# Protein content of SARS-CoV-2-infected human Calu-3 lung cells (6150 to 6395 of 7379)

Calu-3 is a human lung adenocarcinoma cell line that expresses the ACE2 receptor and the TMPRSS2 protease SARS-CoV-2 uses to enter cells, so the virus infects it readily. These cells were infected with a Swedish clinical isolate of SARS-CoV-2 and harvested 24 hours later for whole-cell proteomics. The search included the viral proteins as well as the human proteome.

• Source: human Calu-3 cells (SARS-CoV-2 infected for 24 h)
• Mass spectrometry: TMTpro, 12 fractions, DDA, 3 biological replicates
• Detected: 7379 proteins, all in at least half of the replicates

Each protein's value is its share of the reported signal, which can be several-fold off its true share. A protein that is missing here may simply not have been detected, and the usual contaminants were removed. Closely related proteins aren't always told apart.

| Gene | Protein | Share (ppm) |
| --- | --- | --- |
| NKTR | NK-tumor recognition protein | 2.8 |
| TNFAIP2 | Tumor necrosis factor alpha-induced protein 2 | 2.8 |
| RSBN1 | Lysine-specific demethylase 9 | 2.8 |
| AKAP5 | A-kinase anchor protein 5 | 2.8 |
| CALCOCO1 | Calcium-binding and coiled-coil domain-containing protein 1 | 2.8 |
| PCDH1 | Protocadherin-1 | 2.8 |
| DOLK | Dolichol kinase | 2.8 |
| TMTC2 | Protein O-mannosyl-transferase TMTC2 | 2.8 |
| TPRN | Taperin | 2.8 |
| FAM120C | Constitutive coactivator of PPAR-gamma-like protein 2 | 2.8 |
| AKT1 | RAC-alpha serine/threonine-protein kinase | 2.8 |
| RPS6KB2 | Ribosomal protein S6 kinase beta-2 | 2.8 |
| FAM120B | Constitutive coactivator of peroxisome proliferator-activated receptor gamma | 2.8 |
| RHBDD2 | Rhomboid domain-containing protein 2 | 2.8 |
| KLHDC2 | Kelch domain-containing protein 2 | 2.8 |
| NMT2 | Glycylpeptide N-tetradecanoyltransferase 2 | 2.8 |
| CBX4 | E3 SUMO-protein ligase CBX4 | 2.8 |
| MORC4 | MORC family CW-type zinc finger protein 4 | 2.8 |
| PAQR7 | Membrane progestin receptor alpha | 2.8 |
| CHPF | Chondroitin sulfate synthase 2 | 2.7 |
| FAM234A | Protein FAM234A | 2.7 |
| FAM241B | Protein FAM241B | 2.7 |
| PIGQ | Phosphatidylinositol N-acetylglucosaminyltransferase subunit Q | 2.7 |
| DCAF5 | DDB1- and CUL4-associated factor 5 | 2.7 |
| SMIM7 | Small integral membrane protein 7 | 2.7 |
| MYO5A | Unconventional myosin-Va | 2.7 |
| TUT7 | Terminal uridylyltransferase 7 | 2.7 |
| MELK | Maternal embryonic leucine zipper kinase | 2.7 |
| GOLGA1 | Golgin subfamily A member 1 | 2.7 |
| FBLN1 | Fibulin-1 | 2.7 |
| CAMKK2 | Calcium/calmodulin-dependent protein kinase kinase 2 | 2.7 |
| ASAP1 | Arf-GAP with SH3 domain, ANK repeat and PH domain-containing protein 1 | 2.7 |
| TGFB1I1 | Transforming growth factor beta-1-induced transcript 1 protein | 2.7 |
| EYA3 | Protein phosphatase EYA3 | 2.7 |
| PROCR | Endothelial protein C receptor | 2.7 |
| APAF1 | Apoptotic protease-activating factor 1 | 2.7 |
| SLFN13 | Schlafen family member 13 | 2.7 |
| KBTBD4 | Kelch repeat and BTB domain-containing protein 4 | 2.7 |
| MRPL52 | Large ribosomal subunit protein mL52 | 2.7 |
| ERF | ETS domain-containing transcription factor ERF | 2.7 |
| PHLDB3 | Pleckstrin homology-like domain family B member 3 | 2.7 |
| E2F4 | Transcription factor E2F4 | 2.7 |
| TAF1 | Transcription initiation factor TFIID subunit 1 | 2.7 |
| MPZL2 | Myelin protein zero-like protein 2 | 2.7 |
| NSMCE4A | Non-structural maintenance of chromosomes element 4 homolog A | 2.7 |
| POM121 | Nuclear envelope pore membrane protein POM 121 | 2.7 |
| CEP192 | Centrosomal protein of 192 kDa | 2.7 |
| ADISSP | Adipose-secreted signaling protein | 2.7 |
| RMI1 | RecQ-mediated genome instability protein 1 | 2.7 |
| FYN | Tyrosine-protein kinase Fyn | 2.7 |
| ESPL1 | Separin | 2.7 |
| SNX7 | Sorting nexin-7 | 2.6 |
| MFSD8 | Major facilitator superfamily domain-containing protein 8 | 2.6 |
| CNOT6L | CCR4-NOT transcription complex subunit 6-like | 2.6 |
| TUT1 | Speckle targeted PIP5K1A-regulated poly(A) polymerase | 2.6 |
| TGS1 | Trimethylguanosine synthase | 2.6 |
| RBFA | Putative ribosome-binding factor A, mitochondrial | 2.6 |
| PIGG | GPI ethanolamine phosphate transferase 2, catalytic subunit | 2.6 |
| VWA1 | von Willebrand factor A domain-containing protein 1 | 2.6 |
| CENPL | Centromere protein L | 2.6 |
| SH3D19 | SH3 domain-containing protein 19 | 2.6 |
| SDC2 | Syndecan-2 | 2.6 |
| SERPINE2 | Glia-derived nexin | 2.6 |
| OTUD5 | OTU domain-containing protein 5 | 2.6 |
| SERPINA5 | Plasma serine protease inhibitor | 2.6 |
| DCBLD2 | Discoidin, CUB and LCCL domain-containing protein 2 | 2.6 |
| TMEM104 | Transmembrane protein 104 | 2.6 |
| ANKRD11 | Ankyrin repeat domain-containing protein 11 | 2.6 |
| DDB2 | DNA damage-binding protein 2 | 2.6 |
| CCNL1 | Cyclin-L1 | 2.6 |
| NHEJ1 | Non-homologous end-joining factor 1 | 2.6 |
| MROH1 | Maestro heat-like repeat-containing protein family member 1 | 2.6 |
| HS1BP3 | HCLS1-binding protein 3 | 2.6 |
| TECPR1 | Tectonin beta-propeller repeat-containing protein 1 | 2.6 |
| GSTCD | Glutathione S-transferase C-terminal domain-containing protein | 2.6 |
| ULBP3 | UL16-binding protein 3 | 2.6 |
| ERN1 | Serine/threonine-protein kinase/endoribonuclease IRE1 | 2.6 |
| RASA2 | Ras GTPase-activating protein 2 | 2.6 |
| FOSL2 | Fos-related antigen 2 | 2.6 |
| ATF1 | Cyclic AMP-dependent transcription factor ATF-1 | 2.6 |
| CHST14 | Carbohydrate sulfotransferase 14 | 2.6 |
| TMEM135 | Transmembrane protein 135 | 2.5 |
| HS6ST2 | Heparan-sulfate 6-O-sulfotransferase 2 | 2.5 |
| BTN2A1 | Butyrophilin subfamily 2 member A1 | 2.5 |
| INPP5F | Phosphatidylinositide phosphatase SAC2 | 2.5 |
| ZNF768 | Zinc finger protein 768 | 2.5 |
| ACTR6 | Actin-related protein 6 | 2.5 |
| ZNF106 | Zinc finger protein 106 | 2.5 |
| ZNHIT2 | Zinc finger HIT domain-containing protein 2 | 2.5 |
| TAF10 | Transcription initiation factor TFIID subunit 10 | 2.5 |
| RAD1 | Cell cycle checkpoint protein RAD1 | 2.5 |
| LRCH3 | DISP complex protein LRCH3 | 2.5 |
| MAP3K4 | Mitogen-activated protein kinase kinase kinase 4 | 2.5 |
| SGSM3 | Small G protein signaling modulator 3 | 2.5 |
| IGFBP7 | Insulin-like growth factor-binding protein 7 | 2.5 |
| AP5B1 | AP-5 complex subunit beta-1 | 2.5 |
| CCM2 | Cerebral cavernous malformations 2 protein | 2.5 |
| OMA1 | Metalloendopeptidase OMA1, mitochondrial | 2.5 |
| PCBD2 | Pterin-4-alpha-carbinolamine dehydratase 2 | 2.5 |
| MALSU1 | Mitochondrial assembly of ribosomal large subunit protein 1 | 2.5 |
| MYLK | Myosin light chain kinase, smooth muscle | 2.5 |
| RAVER2 | Ribonucleoprotein PTB-binding 2 | 2.5 |
| MTMR14 | Phosphatidylinositol-3,5-bisphosphate 3-phosphatase MTMR14 | 2.5 |
| YPEL5 | Protein yippee-like 5 | 2.5 |
| P3H4 | Endoplasmic reticulum protein SC65 | 2.5 |
| CENPS | Centromere protein S | 2.5 |
| MINK1 | Misshapen-like kinase 1 | 2.5 |
| ATP6V1B1 | V-type proton ATPase subunit B, kidney isoform | 2.5 |
| SLC6A6 | Sodium- and chloride-dependent taurine transporter | 2.5 |
| SLC7A7 | Y+L amino acid transporter 1 | 2.5 |
| ST3GAL1 | CMP-N-acetylneuraminate-beta-galactosamide-alpha-2,3-sialyltransferase 1 | 2.5 |
| MYH8 | Myosin-8 | 2.5 |
| CHPF2 | Chondroitin sulfate glucuronyltransferase | 2.5 |
| RUNDC1 | RUN domain-containing protein 1 | 2.5 |
| ING3 | Inhibitor of growth protein 3 | 2.5 |
| MCRIP2 | MAPK regulated corepressor interacting protein 2 | 2.5 |
| MTFP1 | Mitochondrial fission process protein 1 | 2.5 |
| CRACDL | CRACD-like protein | 2.4 |
| SOS1 | Son of sevenless homolog 1 | 2.4 |
| RNF128 | E3 ubiquitin-protein ligase RNF128 | 2.4 |
| MAB21L4 | Protein mab-21-like 4 | 2.4 |
| MITD1 | MIT domain-containing protein 1 | 2.4 |
| MVB12A | Multivesicular body subunit 12A | 2.4 |
| ALDH1L2 | Mitochondrial 10-formyltetrahydrofolate dehydrogenase | 2.4 |
| LRCH1 | Leucine-rich repeat and calponin homology domain-containing protein 1 | 2.4 |
| CCDC186 | Coiled-coil domain-containing protein 186 | 2.4 |
| ATG4B | Cysteine protease ATG4B | 2.4 |
| CUTC | Copper homeostasis protein cutC homolog | 2.4 |
| RP9 | Retinitis pigmentosa 9 protein | 2.4 |
| CARD11 | Caspase recruitment domain-containing protein 11 | 2.4 |
| FNBP1 | Formin-binding protein 1 | 2.4 |
| ECM1 | Extracellular matrix protein 1 | 2.4 |
| BST2 | Bone marrow stromal antigen 2 | 2.4 |
| TSKU | Tsukushi | 2.4 |
| PAXX | Protein PAXX | 2.4 |
| BCOR | BCL-6 corepressor | 2.4 |
| RIN1 | Ras and Rab interactor 1 | 2.4 |
| CYTH2 | Cytohesin-2 | 2.4 |
| AMOTL1 | Angiomotin-like protein 1 | 2.4 |
| DPY30 | Protein dpy-30 homolog | 2.4 |
| NPAT | Protein NPAT | 2.4 |
| SH2D3A | SH2 domain-containing protein 3A | 2.4 |
| ARHGEF40 | Rho guanine nucleotide exchange factor 40 | 2.4 |
| AMBRA1 | Activating molecule in BECN1-regulated autophagy protein 1 | 2.4 |
| ARHGEF6 | Rho guanine nucleotide exchange factor 6 | 2.4 |
| NUS1 | Dehydrodolichyl diphosphate synthase complex subunit NUS1 | 2.4 |
| GATAD1 | GATA zinc finger domain-containing protein 1 | 2.4 |
| BCL7B | B-cell CLL/lymphoma 7 protein family member B | 2.3 |
| PPM1L | Protein phosphatase 1L | 2.3 |
| HERC2 | E3 ubiquitin-protein ligase HERC2 | 2.3 |
| FPGS | Folylpolyglutamate synthase, mitochondrial | 2.3 |
| NOS1AP | Carboxyl-terminal PDZ ligand of neuronal nitric oxide synthase protein | 2.3 |
| CLK3 | Dual specificity protein kinase CLK3 | 2.3 |
| AP4M1 | AP-4 complex subunit mu-1 | 2.3 |
| CRBN | Protein cereblon | 2.3 |
| UBE2E2 | Ubiquitin-conjugating enzyme E2 E2 | 2.3 |
| TGIF1 | Homeobox protein TGIF1 | 2.3 |
| TMPRSS4 | Transmembrane protease serine 4 | 2.3 |
| HUS1 | Checkpoint protein HUS1 | 2.3 |
| FAAH | Fatty-acid amide hydrolase 1 | 2.3 |
| TNK1 | Non-receptor tyrosine-protein kinase TNK1 | 2.3 |
| DNM1 | Dynamin-1 | 2.3 |
| PLXNC1 | Plexin-C1 | 2.3 |
| PHF20 | PHD finger protein 20 | 2.3 |
| TCP11L1 | T-complex protein 11-like protein 1 | 2.3 |
| DHRS2 | Dehydrogenase/reductase SDR family member 2, mitochondrial | 2.3 |
| MRPL23 | Large ribosomal subunit protein uL23m | 2.3 |
| ENOSF1 | Mitochondrial enolase superfamily member 1 | 2.3 |
| CD69 | Early activation antigen CD69 | 2.3 |
| NKAP | NF-kappa-B-activating protein | 2.3 |
| PRKACG | cAMP-dependent protein kinase catalytic subunit gamma | 2.3 |
| DHRS1 | Dehydrogenase/reductase SDR family member 1 | 2.3 |
| ZMIZ2 | Zinc finger MIZ domain-containing protein 2 | 2.3 |
| OVCA2 | Esterase OVCA2 | 2.3 |
| ZBTB33 | Transcriptional regulator Kaiso | 2.3 |
| PCSK6 | Proprotein convertase subtilisin/kexin type 6 | 2.3 |
| WDR13 | WD repeat-containing protein 13 | 2.3 |
| TEAD4 | Transcriptional enhancer factor TEF-3 | 2.3 |
| SNX30 | Sorting nexin-30 | 2.3 |
| TAF2 | Transcription initiation factor TFIID subunit 2 | 2.3 |
| LRP8 | Low-density lipoprotein receptor-related protein 8 | 2.3 |
| FAM3A | Protein FAM3A | 2.3 |
| MFHAS1 | Malignant fibrous histiocytoma-amplified sequence 1 | 2.3 |
| CST4 | Cystatin-S | 2.2 |
| RTN2 | Reticulon-2 | 2.2 |
| SLC25A29 | Mitochondrial basic amino acids transporter | 2.2 |
| WDCP | WD repeat and coiled-coil-containing protein | 2.2 |
| TBC1D2 | TBC1 domain family member 2A | 2.2 |
| PPP2R3A | Serine/threonine-protein phosphatase 2A regulatory subunit B'' subunit alpha | 2.2 |
| RILPL1 | RILP-like protein 1 | 2.2 |
| AJUBA | LIM domain-containing protein ajuba | 2.2 |
| MTMR3 | Phosphatidylinositol-3,5-bisphosphate 3-phosphatase MTMR3 | 2.2 |
| POLR3F | DNA-directed RNA polymerase III subunit RPC6 | 2.2 |
| PKMYT1 | Membrane-associated tyrosine- and threonine-specific cdc2-inhibitory kinase | 2.2 |
| SPIRE1 | Protein spire homolog 1 | 2.2 |
| SIGLEC6 | Sialic acid-binding Ig-like lectin 6 | 2.2 |
| PLAAT3 | Phospholipase A and acyltransferase 3 | 2.2 |
| HAUS3 | HAUS augmin-like complex subunit 3 | 2.2 |
| AMOT | Angiomotin | 2.2 |
| TNS1 | Tensin-1 | 2.2 |
| VPS13D | Intermembrane lipid transfer protein VPS13D | 2.2 |
| IFT70B | Intraflagellar transport protein 70B | 2.2 |
| UBE2B | Ubiquitin-conjugating enzyme E2 B | 2.2 |
| FZD6 | Frizzled-6 | 2.2 |
| LYRM2 | LYR motif-containing protein 2 | 2.2 |
| TRIM59 | Tripartite motif-containing protein 59 | 2.2 |
| ATRIP | ATR-interacting protein | 2.2 |
| TCF12 | Transcription factor 12 | 2.2 |
| SHARPIN | Sharpin | 2.2 |
| CLN5 | Bis(monoacylglycero)phosphate synthase CLN5 | 2.2 |
| FBXL17 | F-box/LRR-repeat protein 17 | 2.2 |
| DPH5 | Diphthine methyl ester synthase | 2.2 |
| E2F3 | Transcription factor E2F3 | 2.2 |
| BUB1 | Mitotic checkpoint serine/threonine-protein kinase BUB1 | 2.2 |
| PTCD2 | Pentatricopeptide repeat-containing protein 2, mitochondrial | 2.2 |
| ZFP64 | Zinc finger protein 64 | 2.2 |
| ARNT | Aryl hydrocarbon receptor nuclear translocator | 2.2 |
| TUT4 | Terminal uridylyltransferase 4 | 2.2 |
| P4HTM | Transmembrane prolyl 4-hydroxylase | 2.2 |
| DYRK1A | Dual specificity tyrosine-phosphorylation-regulated kinase 1A | 2.2 |
| TOP3B | DNA topoisomerase 3-beta-1 | 2.2 |
| ATP10D | Phospholipid-transporting ATPase VD | 2.2 |
| HSPB8 | Heat shock protein beta-8 | 2.2 |
| ARHGAP10 | Rho GTPase-activating protein 10 | 2.1 |
| C19orf53 | Leydig cell tumor 10 kDa protein homolog | 2.1 |
| SSBP3 | Single-stranded DNA-binding protein 3 | 2.1 |
| SFMBT1 | Scm-like with four MBT domains protein 1 | 2.1 |
| SLC11A2 | Natural resistance-associated macrophage protein 2 | 2.1 |
| KIF18B | Kinesin-like protein KIF18B | 2.1 |
| ADCY7 | Adenylate cyclase type 7 | 2.1 |
| GORAB | RAB6-interacting golgin | 2.1 |
| CDKN2B | Cyclin-dependent kinase 4 inhibitor B | 2.1 |
| CDH6 | Cadherin-6 | 2.1 |
| PRKAA2 | 5'-AMP-activated protein kinase catalytic subunit alpha-2 | 2.1 |
| ZNF292 | Zinc finger protein 292 | 2.1 |
| PHACTR2 | Phosphatase and actin regulator 2 | 2.1 |
| CCDC85C | Coiled-coil domain-containing protein 85C | 2.1 |
| SURF2 | Surfeit locus protein 2 | 2.1 |
| DYNC2H1 | Cytoplasmic dynein 2 heavy chain 1 | 2.1 |
| SGMS1 | Phosphatidylcholine:ceramide cholinephosphotransferase 1 | 2.1 |
| ZNF462 | Zinc finger protein 462 | 2.1 |
| CROT | Peroxisomal carnitine O-octanoyltransferase | 2.1 |
| PIMREG | Protein PIMREG | 2.1 |
| DYSF | Dysferlin | 2.1 |
| PIAS4 | E3 SUMO-protein ligase PIAS4 | 2.1 |
| C15orf39 | Uncharacterized protein C15orf39 | 2.1 |